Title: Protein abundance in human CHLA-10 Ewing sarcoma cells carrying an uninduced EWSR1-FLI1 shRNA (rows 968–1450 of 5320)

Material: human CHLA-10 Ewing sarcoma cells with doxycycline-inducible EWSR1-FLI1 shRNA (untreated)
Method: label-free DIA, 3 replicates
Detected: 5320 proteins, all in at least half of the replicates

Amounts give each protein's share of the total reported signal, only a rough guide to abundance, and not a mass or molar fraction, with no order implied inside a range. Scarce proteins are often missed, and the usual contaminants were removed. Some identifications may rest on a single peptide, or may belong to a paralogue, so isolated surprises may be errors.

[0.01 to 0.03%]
ABCF2
ABHD10
ACADM
ACADVL
ACO1
ACP1
ACTL6A
ADK
AGK
AIMP2
AKAP8L
AKR1A1
AKR1B1
ALCAM
ALDH16A1
ANK2
ANXA7
AP1G1
AP1M1
AP3B1
AQR
ARF5
ARID1A
ARL3
ARPC1A
ARPC3
ARPC5
ASAH1
ASAP2
ASCC3
ASH2L
ATAD3A
ATP11C
ATP13A1
ATP1B3
ATP2B4
ATP5MF
ATP5MG
ATP5PB
ATP6V1C1
ATXN2L
BAX
BAZ2A
BCAS3
BCAT2
BLMH
BLVRB
BOD1L1
BOP1
BROX
BYSL
C3
CALD1
CAPNS1
CARS2
CAST
CAV1
CBX1
CCDC93
CD81
CDH11
CDK5
CHERP
CHMP5
CKAP4
CLN5
CLPP
CLPTM1
CMPK1
CNDP2
CNOT7
COL15A1
COL3A1
COPE
COPG1
COPG2
COPS4
COPZ1
CPSF3
CPT2
CPVL
CRK
CSNK2B
CTTN
CUL3
CUL4B
CUTA
CYB5B
CYFIP1
CYP20A1
DAP3
DARS2
DCTN3
DDAH2
DDX18
DDX42
DDX47
DIABLO
DIAPH1
DLAT
DNAJA2
DNAJB4
DPP9
DSP
DST
EDC4
EHD1
EIF2A
EIF2B1
EIF2B5
EIF2S3
EIF3H
EIF3J
EIF3M
EIF4A2
EIF5
EMD
EPS15L1
ERAL1
ERP29
ETFB
FABP5
FAF2
FAM167B
FBLL1
FDFT1
FKBP1A
FKBP3
FLII
FNTA
FXN
FXR1
G3BP2
GAA
GAPVD1
GATAD2B
GATD3
GBF1
GCDH
GEMIN5
GGCT
GGH
GID4
GINS1
GIT1
GLS
GNA11
GNL1
GOLGB1
GPD2
GPS1
GRHPR
GRIPAP1
GRWD1
GSPT1
GTF2H1
GTF3C3
GTPBP4
H1-0
H1-1
H1-10
HACD3
HARS1
HDAC1
HECTD1
HERC4
HK1
HMGN1
HPRT1
HSP90AA4P
HSPA12B
HSPE1
IFIT3
ILVBL
ISOC2
ITGA1
ITGB1
JUP
KALRN
KANK3
KDM1A
KLC1
KMO
KMT2D
KTN1
L1CAM
LARP7
LCP1
LNPK
LRRC40
LSM14A
LSS
LUC7L3
MAGI3
MAN2C1
MAP1S
MAVS
MBD3
MCMBP
MCTS1
MDC1
ME2
MEMO1
MEPCE
MICOS13
MLEC
MRI1
MRPL45
MTCH2
MTREX
MYEF2
MYOM2
NAA25
NAA50
NACA2
NADSYN1
NANS
NAPA
NAPRT
NAT10
NCAPD2
NCF2
NCKAP1
NDUFA10
NDUFA13
NDUFA4
NDUFA9
NDUFB11
NDUFB4
NDUFS3
NDUFV1
NEDD4L
NEFM
NFASC
NHP2
NIPSNAP1
NIPSNAP2
NIT2
NLE1
NLN
NLRP7
NMT1
NOLC1
NSDHL
NUB1
NUDCD1
NUDT5
NUP107
NUP153
NUP214
NUP50
NUP58
NUP98
NVL
OGT
OPA1
OXSR1
PABPN1
PAFAH1B2
PARD3
PC
PCBP3
PCYOX1
PDAP1
PDS5A
PELP1
PFN2
PGAM5
PGK2
PGM2
PGM2L1
PGM3
PHYHD1
PITRM1
PKN2
PLCG1
PLIN3
PLOD1
PLP2
PLXNB2
PLXND1
PMPCA
PMPCB
PNN
PNP
PNPT1
POGZ
POLR2A
POLR2B
POP1
PPIL1
PPME1
PPP1CC
PPP1R7
PPP2R2A
PPP4C
PPWD1
PQBP1
PRKAR1A
PRPF3
PRPF31
PRPF4
PRPF40A
PRPS1
PRX
PSMB7
PSMD10
PSMD14
PSMD5
PSMD7
PSME3
PSPH
PTBP2
PTK2
PTPA
PTPN11
PUS7
PYGB
RAB10
RAB21
RAB35
RAB5C
RABL6
RAC1
RAD21
RAD23A
RAD23B
RAD50
RANBP2
RAVER1
RDH11
RDX
RECQL
RNPEP
RP2
RPA2
RPA3
RPL34
RPS12
RRM2
RRP1B
RTCA
S100A9
SACS
SAMM50
SAR1A
SARNP
SART1
SCARB2
SEC13
SEC23A
SEC23B
SEC61G
SEC63
SELENOO
SEPTIN11
SEPTIN5
SERPINB6
SETD2
SF3B4
SFXN1
SGTA
SHC1
SLC1A5
SLC26A6
SLC6A9
SLK
SMAP
SMARCA1
SMARCA4
SMARCA5
SMARCB1
SMARCC2
SMARCD1
SMCHD1
SMU1
SNU13
SORBS2
SPAG9
SRCAP
SRP54
SRP72
SRSF11
SRSF2
SRSF6
SRSF9
SSR4
STAT1
STAT6
STT3A
SUB1
SUCLG1
SUGT1
TAF15
TBCD
TBRG4
TCAF1
TCEA1
TCERG1
TCF25
TECR
TES
TGFBI
THOC2
THUMPD1
TIMM50
TIPRL
TMED5
TNPO2
TPM1
TPP2
TRIP12
TRMT10C
TSFM
TSR1
TTLL12
TUBGCP3
TWF1
TXLNA
TXN
UBA3
UBA6
UBE2K
UBE2V2
UCHL5
UFD1
UGDH
UMPS
UNC45A
USP15
USP39
USP9X
VAPA
VBP1
VIRMA
VRK1
WDR3
WDR77
WTAP
YLPM1
ZC3H15
ZFYVE19
ZYX
ZZEF1

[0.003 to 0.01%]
AK1
AK5
ANXA11
AP3D1
APRT
COPS2
COPS3
CSTF3
CUL1
DHCR24
DOCK10
DOCK8
DYNC1LI2
EML4
EXOSC10
FBXO38
HIBADH
HOOK3
KDSR
KPNA1
LAMA3
LMCD1
MAN2B1
MIER1
MOGS
MPHOSPH10
MRPS2
NCLN
NSFL1C
PAIP1
PPIF
PPT1
RBM10
RPF2
SCAF4
SEC16A
SF3A2
UBXN1
UTS2